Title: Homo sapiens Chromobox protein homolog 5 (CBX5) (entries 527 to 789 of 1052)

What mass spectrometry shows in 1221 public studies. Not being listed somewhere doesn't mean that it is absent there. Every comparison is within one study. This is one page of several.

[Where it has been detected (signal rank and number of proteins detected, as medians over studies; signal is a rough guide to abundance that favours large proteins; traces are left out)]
- alveolar type 2 epithelial cells  rank 1400 of 2600 (1 study)
- ACH-3P cells  rank 1400 of 2600 (1 study)
- fibroblasts (Homo sapiens with Human betaherpesvirus 5)  rank 2300 of 6900 (1 study)
- HFF-1 cells (Homo sapiens with Monkeypox virus)  rank 1500 of 3000 (1 study)
- circulating osteoprogenitor cells  rank 1500 of 2900 (1 study)
- VM-Cub-1 cells  rank 1400 of 2400 (1 study)
- N/TERT keratinocytes  rank 1900 of 4700 (1 study)
- head and neck squamous cell carcinoma tumor  rank 2700 of 9200 (1 study)
- placental villi  rank 1600 of 3200 (1 study)
- MRC-5 cells (Homo sapiens with Simian adenovirus Y25 with Severe acute respiratory syndrome coronavirus 2)  rank 2200 of 5900 (1 study)
- stem cell-derived cardiomyocyte aggregates  rank 1800 of 4000 (1 study)
- THP-1 cells (Homo sapiens with Mycobacterium marinum)  rank 1600 of 3100 (1 study)
- pancreas  rank 1900 of 4500 (5 studies, 1700 to 2000)
- PANC-1 and stellate cell co-culture  rank 1300 of 2200 (1 study)
- myoblasts  rank 1300 of 2000 (1 study)
- dorsolateral prefrontal cortex  rank 1500 of 2800 (1 study)
- HBEC3-KT cells  rank 1900 of 4600 (1 study)
- SCC61 cells  rank 1600 of 3300 (1 study)
- prostate  rank 2000 of 4700 (2 studies, 1000 to 2900)
- SeAx cells  rank 1700 of 3500 (1 study)
- lymphoblastoid cells  rank 1700 of 3600 (2 studies, 500 to 3000)
- A375R cells  rank 2200 of 5600 (1 study)
- cardiac microtissue  rank 1700 of 3300 (1 study)
- MFM223 and MDA-MB-231 cells  rank 2400 of 6900 (1 study)
- ReN-derived astrocytes  rank 1400 of 2300 (1 study)
- pheochromocytoma cells  rank 1800 of 3600 (1 study)
- ascending colon  rank 1400 of 2300 (1 study)
- colon  rank 2000 of 4600 (4 studies, 1400 to 3000)
- HUVEC  rank 2400 of 6500 (5 studies, 1200 to 2400)
- dermal fibroblasts  rank 2200 of 5700 (8 studies, middle half 1900 to 2700)
- breast tumor  rank 2000 of 4600 (5 studies, 1600 to 2500)
- monocyte-derived macrophages  rank 2200 of 5700 (4 studies, 810 to 3200)
- SW1710 cells  rank 1500 of 2500 (1 study)
- organotypic epidermis  rank 2400 of 6700 (1 study)
- air-liquid interface bronchial epithelial cultures (Homo sapiens with Rhinovirus C)  rank 1300 of 1900 (1 study)
- MIA PaCa-2 cells  rank 2200 of 5200 (11 studies, middle half 1200 to 2300)
- aortic endothelial cells  rank 2400 of 6100 (2 studies, 1900 to 2800)
- jejunal mucosa  rank 2400 of 6400 (1 study)
- brain endothelial cells  rank 2800 of 8500 (1 study)
- foreskin fibroblasts  rank 1700 of 3000 (3 studies, 720 to 2000)
- conventional CD4+ T cells  rank 1700 of 3000 (1 study)
- ES-2 cells  rank 2100 of 4800 (1 study)
- adipose tissue mast cells  rank 1700 of 3000 (1 study)
- naive pluripotent stem cells  rank 2000 of 4300 (1 study)
- skin fibroblasts  rank 2100 of 4500 (6 studies, 870 to 2400)
- dermal lymphatic endothelial cells  rank 2100 of 4600 (1 study)
- bone marrow mesenchymal stem cells  rank 2300 of 5500 (2 studies, 2000 to 2700)
- germinal vesicle oocytes  rank 2400 of 6000 (1 study)
- dermal microvascular endothelial cells  rank 2600 of 6700 (2 studies, 1200 to 3900)
- intermediate monocytes  rank 2000 of 4100 (1 study)
- keratinocytes  rank 2100 of 4300 (3 studies, 1100 to 3400)
- iPSC-derived microglia  rank 2600 of 6700 (2 studies, 1800 to 3400)
- skin mast cells  rank 1700 of 2900 (1 study)
- coronary artery endothelial cells  rank 2200 of 4700 (3 studies, 960 to 2900)
- HCC1937 cells  rank 2100 of 4100 (1 study)
- coronary artery smooth muscle cells  rank 2000 of 3600 (2 studies, 1800 to 2100)
- QH cells  rank 1900 of 3500 (1 study)
- colon mucosa  rank 2100 of 4200 (3 studies, 1700 to 2700)
- ABC-1 cells  rank 1900 of 3300 (1 study)
- brain microvascular endothelial cells  rank 2300 of 4900 (5 studies, 2100 to 2600)
- regulatory T cells  rank 1800 of 3100 (1 study)
- anterior lens capsule  rank 2400 of 5500 (1 study)
- pancreatic stellate cells  rank 2100 of 4200 (1 study)
- epidermal keratinocytes  rank 1900 of 3400 (2 studies, 1400 to 2500)
- bronchial epithelial cells  rank 2200 of 4600 (2 studies, 1400 to 3100)
- C3A cells  rank 2000 of 3400 (1 study)
- kidney endothelial cells  rank 3100 of 8500 (1 study)
- CD8+ T cell clones  rank 1800 of 2800 (1 study)
- esophagus  rank 2300 of 4600 (4 studies, 1200 to 3700)
- liver endothelial cells  rank 3100 of 8400 (1 study)
- bladder cancer cell lines  rank 2300 of 4900 (1 study)
- glioblastoma tumor  rank 1900 of 3100 (1 study)
- hippocampal graft (Homo sapiens with Mus musculus)  rank 2900 of 7600 (1 study)
- meibomian gland carcinoma cells  rank 2100 of 3800 (1 study)
- bone marrow plasma cells  rank 2400 of 4900 (2 studies, 2300 to 2500)
- hepatic stellate cells  rank 2700 of 6400 (1 study)
- placental villi (Homo sapiens with Zika virus)  rank 1900 of 3200 (1 study)
- skin-derived mast cells  rank 2200 of 4100 (1 study)
- 92-1 cells  rank 1900 of 2900 (1 study)
- thyroid gland  rank 2200 of 4100 (2 studies, 1600 to 2800)
- MDA-MB-231-LM2 cells  rank 2600 of 5600 (1 study)
- bone marrow mesenchymal stromal cells  rank 2400 of 4800 (2 studies, 2200 to 2600)
- Caco-2 cells  rank 2500 of 5200 (5 studies, 770 to 3400)
- monocyte-derived mature dendritic cells  rank 2200 of 3900 (1 study)
- heart  rank 1800 of 2800 (1 study)
- endothelial cells  rank 2300 of 4300 (1 study)
- SCC13 cells  rank 2300 of 4400 (1 study)
- LM2 cells  rank 3000 of 7400 (1 study)
- AGS cells  rank 2500 of 5300 (3 studies, 2300 to 2900)
- lung endothelial cells  rank 3200 of 8500 (1 study)
- BT-20 cells  rank 3200 of 8100 (1 study)
- HFF-1 cells (Homo sapiens with Human betaherpesvirus 5)  rank 2500 of 5100 (1 study)
- blood neutrophils  rank 2200 of 4000 (6 studies, 1300 to 2600)
- ileum  rank 2100 of 3500 (1 study)
- jejunal enterocytes  rank 2800 of 6200 (1 study)
- cardiac endothelial cells  rank 3300 of 8400 (1 study)
- transplanted colon organoids  rank 2400 of 4700 (1 study)
- CD3+ T cells  rank 2000 of 3100 (1 study)
- urothelial tumoroids  rank 2200 of 3800 (1 study)
- RERF-LC-KJ cells  rank 2100 of 3300 (1 study)
- exocrine pancreas  rank 2700 of 5800 (2 studies, 2200 to 3300)
- MEG-01 cells  rank 3100 of 7300 (2 studies, 3000 to 3200)
- cerebellum  rank 2200 of 3800 (3 studies, 1900 to 2400)
- high-grade glioma  rank 2400 of 4600 (1 study)
- skin  rank 2200 of 3700 (5 studies, 1000 to 3400)
- mature monocyte-derived dendritic cells  rank 2200 of 3800 (1 study)
- vertebra  rank 2800 of 5700 (1 study)
- mature monocyte-derived dendritic cells (Homo sapiens with human herpesvirus 2)  rank 2300 of 3800 (1 study)
- monocyte-derived mature dendritic cells (Homo sapiens with Human alphaherpesvirus 2)  rank 2300 of 3900 (1 study)
- skeletal muscle fibers  rank 2100 of 3200 (1 study)
- mature monocyte-derived dendritic cells (Homo sapiens with human herpesvirus 1)  rank 2300 of 3800 (1 study)
- blood outgrowth endothelial cells  rank 3400 of 8300 (1 study)
- limbal epithelial stem cells  rank 2400 of 4100 (1 study)
- intestinal epithelial cell monolayers  rank 2800 of 5500 (1 study)
- honeycomb cyst airway  rank 2200 of 3500 (1 study)
- olfactory mucosa  rank 2200 of 3300 (1 study)
- colorectal adenoma  rank 2700 of 5200 (2 studies, 2600 to 2800)
- exocrine pancreas parenchyma  rank 2900 of 5900 (1 study)
- valve interstitial cells  rank 3300 of 7600 (1 study)
- UPMD2 cells  rank 2100 of 3200 (1 study)
- left ventricle  rank 3000 of 6200 (3 studies, 2400 to 3800)
- oral squamous cell carcinoma  rank 2600 of 4600 (1 study)
- MDA-MB-415 cells  rank 2400 of 4000 (1 study)
- HepAD38 cells  rank 2600 of 4400 (1 study)
- SK-MEL-239 cells  rank 2700 of 4700 (1 study)
- skeletal muscle myotubes  rank 2200 of 3300 (1 study)
- monocyte-derived mature dendritic cells (Homo sapiens with Human alphaherpesvirus 1)  rank 2400 of 3900 (1 study)
- urothelial tumor cells  rank 2400 of 3700 (1 study)
- VL-17A cells  rank 3100 of 6100 (1 study)
- cerebral cortex  rank 3100 of 6200 (2 studies, 3000 to 3200)
- SK-MEL-28 cells  rank 4100 of 11000 (1 study)
- SK-MEL-2 cells  rank 3200 of 6600 (1 study)
- kidney  rank 2700 of 4500 (3 studies, 1100 to 2800)
- urinary bladder  rank 2700 of 4600 (1 study)
- hepatocytes  rank 2900 of 5200 (2 studies, 2500 to 3300)
- liver metastasis  rank 3400 of 7000 (1 study)
- cultured breast cell line  rank 3500 of 6900 (1 study)
- prefrontal cortex  rank 3900 of 8500 (1 study)
- induced hepatocytes  rank 3200 of 5900 (1 study)
- liver  rank 3200 of 5600 (6 studies, 1600 to 4200)
- liver spheroids  rank 3300 of 5900 (1 study)
- melanoma  rank 3600 of 7300 (3 studies, 3200 to 3900)
- DU145 cells  rank 3400 of 6200 (2 studies, 2800 to 4000)
- nasal mucosa  rank 2700 of 4000 (1 study)
- kidney cortex  rank 3400 of 6200 (1 study)
- intracellular in epithelial cells (Pseudomonas aeruginosa with Homo sapiens)  rank 2800 of 4200 (1 study)
- patient-derived tumoroids  rank 3500 of 6600 (1 study)
- lung tumor  rank 3000 of 4700 (5 studies, 1800 to 3200)
- HFFF2 cells (Homo sapiens with Human betaherpesvirus 5)  rank 3700 of 6800 (1 study)
- brain  rank 3200 of 5100 (3 studies, 3200 to 3300)
- LX-2 cells  rank 3800 of 7300 (2 studies, 3600 to 4100)
- bronchial epithelial cells (Homo sapiens with Severe acute respiratory syndrome coronavirus 2)  rank 3300 of 5400 (1 study)
- colon goblet cells  rank 3700 of 6800 (1 study)
- K029A cells  rank 3700 of 6600 (1 study)
- kidney tubulointerstitium  rank 3800 of 6800 (1 study)
- white matter  rank 3400 of 5200 (2 studies, 2100 to 4700)
- HFFF2 cells  rank 3900 of 6700 (1 study)
- thoracic aorta  rank 4000 of 6800 (1 study)
- bronchial epithelial cells (Homo sapiens with Severe acute respiratory syndrome-related coronavirus)  rank 3600 of 5400 (1 study)
- skull  rank 3500 of 5100 (1 study)
- IGROV1 cells  rank 3600 of 5200 (1 study)
- KM12C cells  rank 4100 of 6800 (1 study)
- temporal cortex  rank 3700 of 5300 (1 study)
- right atrium  rank 3700 of 5300 (1 study)
- interventricular septum  rank 3700 of 5400 (1 study)
- placenta barrier model  rank 4600 of 7200 (1 study)
- intestinal organoid monolayers (Homo sapiens with microbial community)  rank 4400 of 6300 (1 study)
- KM12SM cells  rank 4600 of 6700 (1 study)

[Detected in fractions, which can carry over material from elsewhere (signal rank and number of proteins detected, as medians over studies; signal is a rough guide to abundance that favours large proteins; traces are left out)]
- A549 cells, nucleus  rank 72 of 1500 (1 study)
- KBM-7 cells, chromatin  rank 130 of 3200 (1 study)
- HEK293 cells, Sarkosyl-soluble fraction  rank 190 of 3300 (1 study)
- HEK293F cells, nucleus  rank 250 of 5100 (1 study)
- fibroblasts, nucleus (Homo sapiens with Murine respirovirus)  rank 340 of 6600 (1 study)
- HL-60 cells, nucleus  rank 190 of 1900 (1 study)
- BLaER1 cells, chromatin  rank 300 of 4800 (1 study)
- fibroblasts, nucleus  rank 370 of 6600 (1 study)
- U2OS cells, chromatin  rank 280 of 3600 (2 studies, 210 to 350)
- RPE1 cells, DNA-protein cross-links  rank 230 of 2200 (1 study)
- kidney organoids, extracellular matrix  rank 330 of 3500 (1 study)
- U2OS cells, microtubule-enriched residue  rank 320 of 2800 (1 study)
- HEK293 cells, nucleus  rank 210 of 1200 (1 study)
- RPE1 cells, chromatin  rank 400 of 4600 (1 study)
- fetal cortex cerebroids, cellular CHAPS-soluble fraction  rank 320 of 2700 (1 study)
- naive pluripotent stem cells, chromatin  rank 470 of 5600 (1 study)
- U2OS cells, nucleus  rank 310 of 2300 (2 studies, 63 to 560)
- fetal cortex cerebroids, soluble ECM fraction  rank 380 of 2800 (1 study)
- SU-DHL-5 cells, chromatin  rank 430 of 3400 (1 study)
- NCI-H358 tumoroids, extracellular matrix extract  rank 390 of 2500 (1 study)
- OE21 cells, culture medium  rank 280 of 1200 (1 study)
- HEK293T cells, microsomes  rank 670 of 6400 (1 study)
- MCF7 cells, extracellular vesicles  rank 460 of 2600 (1 study)
- HEK293 cells, nucleoplasm  rank 530 of 3400 (1 study)
- iPSC-derived astrocytes, culture medium  rank 540 of 3100 (1 study)
- Huh7 cells, nucleus  rank 640 of 4200 (1 study)
- MDA-MB-231 cells, nucleus  rank 680 of 4600 (1 study)
- HCC4018 cells, culture medium  rank 390 of 1500 (1 study)
- IMR-5 cells, plasma membrane  rank 710 of 4500 (1 study)
- KM12L4a cells, culture medium  rank 560 of 2700 (1 study)
- BEAS-2B cells, nucleus  rank 640 of 3600 (1 study)
- SW480 cells, culture medium  rank 770 of 5100 (1 study)
- Man-13 embryonic stem cells, culture medium  rank 540 of 2300 (1 study)
- HEK293T cells, REEP5-positive ER membrane vesicles  rank 680 of 3700 (1 study)
- IMR-90 cells, soluble fraction  rank 960 of 7100 (1 study)
- HEK293 cells, exported nanoparticle-condensate complexes  rank 580 of 2500 (1 study)
- NGP cells, plasma membrane  rank 890 of 5500 (1 study)
- iPSC-derived cortical neurons, insoluble fraction  rank 680 of 3200 (1 study)
- LS1034 cells, culture medium  rank 910 of 5700 (1 study)
- MIA PaCa-2 cells, membranes  rank 580 of 2300 (1 study)
- HEK293 cells, chromatin  rank 830 of 4500 (1 study)
- pancreatic ductal adenocarcinoma cells, secretome  rank 700 of 3100 (1 study)
- pancreatic cancer cell lines, cell surface  rank 770 of 3600 (1 study)
- HCT116 cells, nucleus  rank 720 of 3100 (2 studies, 530 to 910)
- 3D bone model, culture medium  rank 620 of 2300 (1 study)
- BxPC-3 cells, culture medium  rank 700 of 2600 (1 study)
- iPSC-derived cardiac fibroblast matrix, decellularized extracellular matrix  rank 1100 of 5700 (1 study)
- kidney organoids, cellular fraction  rank 910 of 4100 (1 study)
- HEK293 cells, cytosol  rank 840 of 3500 (1 study)
- H1299 cells, nuclear inclusions  rank 850 of 3300 (1 study)
- KE-37 cells, centrosomes  rank 800 of 3000 (1 study)
- MDA-MB-231 cells, membranes  rank 990 of 4300 (1 study)
- 16HBE14o- cells, microvesicles  rank 950 of 3800 (1 study)
- glioblastoma cells, mitochondria-associated membranes  rank 1400 of 7500 (1 study)
- lung cancer cell lines, culture medium  rank 1100 of 4100 (1 study)
- virions (Zaire ebolavirus with Homo sapiens)  rank 980 of 3300 (1 study)
- engineered vascular tissue, ECM-enriched extract (guanidine)  rank 1500 of 7800 (1 study)
- HEK293F cells, cytoplasm  rank 1300 of 5700 (1 study)
- colorectal cancer cell lines, culture medium  rank 1100 of 4100 (1 study)
- IMR-90 cells, insoluble fraction  rank 1800 of 7300 (1 study)
- engineered vascular tissue, soluble extract  rank 1900 of 8100 (1 study)

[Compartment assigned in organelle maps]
- chromatin  U2OS cells, THP-1 cells, CFBE41o- cells, A549 cells
- nucleus  NCI-H1568 cells, NCI-H1975 cells, NCI-H727 cells, HEK293 cells, iNeurons
- nucleus, including speckles  HCC827 cells, NCI-H322 cells, U251 cells

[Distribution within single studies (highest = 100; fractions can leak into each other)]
- haematopoietic and lymphoid cancer cell lines 100, bone cancer cell lines 95, prostate cancer cell lines 70, endometrium cancer cell lines 70, down to thyroid cancer cells 27
- MCF7 cells 100, LCC2 cells 69, HCC70 cells 64, HCC1954 cells 59, down to SK-BR-3 cells 39
- MCF7 cells 100, CAL-51 cells 87, T47D cells 68, HCC1419 cells 55, down to BT-20 cells 28
- embryoid bodies 100, induced pluripotent stem cells 48, foreskin fibroblasts 29
- induced pluripotent stem cells 100, HT-29 cells 51, RKO cells 44
- embryoid bodies 100, embryonic stem cells 70, foreskin fibroblasts 36
- embryoid bodies 100, embryonic stem cells 67, foreskin fibroblasts 34
- ACHN cells 100, Caki-1 cells 77, A-498 cells 65, Caki-2 cells 60, down to ECRF24 cells 25
- REH cells cell surface 100, SUP-B15 cells cell surface 97, SEM cells cell surface 95, BEL-1 cells cell surface 70, down to EBV B lymphoblastoid cells cell surface 24
- THP-1 cells 100, RS4;11 cells 76, ML-2 cells 71, HEL92.1.7 cells 65, down to Kasumi-1 cells 16
- RPMI-7951 cells 100, SK-MEL-1 cells 90, A375 cells 88, SH-4 cells 47, down to SK-MEL-3 cells 29
- COR-L24 cells 100, SU.86.86 cells 91, TT cells 91, KYSE-270 cells 49
- embryonic stem cells 100, 2102Ep cells 61, foreskin fibroblasts 12
- induced pluripotent stem cells 100, iPSC-derived endothelial cells 12, HUVEC 9
- Huh7 cells 100, Hep3B cells 63, HLF cells 60, PH5CH hepatocytes 57, down to HepG2 cells 21
- MCF7 cells 100, NCI-H2030 cells 65, K562 cells 65, Jurkat cells 63, down to SK-MEL-2 cells 32
- lung cancer cell lines culture medium 100, colorectal cancer cell lines culture medium 80, pancreatic cancer cell lines culture medium 72, cancer-associated fibroblasts culture medium 56
- SW1990 cells 100, HPAC cells 55, Panc 10.05 cells 53, PANC-1 cells 49, down to MIA PaCa-2 cells 29
- Huh7 cells 100, Hep3B cells 63, PH5CH-LTm cells 61, HLF cells 60, down to HepG2 cells 21
- GIN8 cells 100, GIN31 cells 64, GIN28 cells 55, astrocytes 47
- CaOV3 cells 100, A2780 cells 99, KURAMOCHI cells 95, NIH:OVCAR-3 cells 75, down to IGROV1 cells 16
- fractions of neural stem cells: nucleus 100, whole 15, cytosol 6

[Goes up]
- human A375 melanoma cells; riboflavin-deficient vs 1 µM riboflavin medium, 144 h: 1.8× (n=5)
- primary human brain astrocytes cultured from healthy cortical tissue; SARS-CoV-2 infection vs mock: 1.4× (n=3)
- primary human brain astrocytes cultured from healthy cortical tissue; HIV-1 and SARS-CoV-2 co-infection vs mock: 1.5× (n=3)
- human BT-549 breast cancer cells vs human MCF-10A breast epithelial cells; BT-549 triple-negative breast cancer cells vs non-tumorigenic MCF-10A cells: 1.8× (n=9)
- human C3A hepatocellular carcinoma cells; 3D culture vs 2D culture: 1.9× (n=3)
- human cerebral organoids derived from stem cells; day 25 vs day 0 of differentiation: 1.5× (n=4)
- cultured human cells; covalent PIN1 inhibitor CL71 vs DMSO: 1.3× (n=2)
- embryoid bodies differentiated from human hi12 iPSCs vs human hi12 induced pluripotent stem cells; embryoid bodies vs iPSCs: 2× (n=3)
- embryoid bodies differentiated from human H9 embryonic stem cells vs human H9 embryonic stem cells; embryoid body differentiation vs undifferentiated stem cells: 1.4× (n=3)